# PF3D7_1132000 (Ubiquitin-like protein, putative), Plasmodium falciparum

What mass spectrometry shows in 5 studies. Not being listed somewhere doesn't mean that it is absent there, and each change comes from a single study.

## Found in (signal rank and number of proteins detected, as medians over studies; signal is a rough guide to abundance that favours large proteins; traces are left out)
- stage V gametocytes  #760 of 2300 (1 study)
- cultured cells  #1500 of 3800 (2 studies, 1300 to 1700)
- cultured cells (Plasmodium falciparum with Homo sapiens)  #1200 of 2500 (1 study)
- asexual blood stage (Plasmodium falciparum with Homo sapiens)  #2000 of 5900 (1 study)
- gametocytes  #2000 of 4300 (1 study)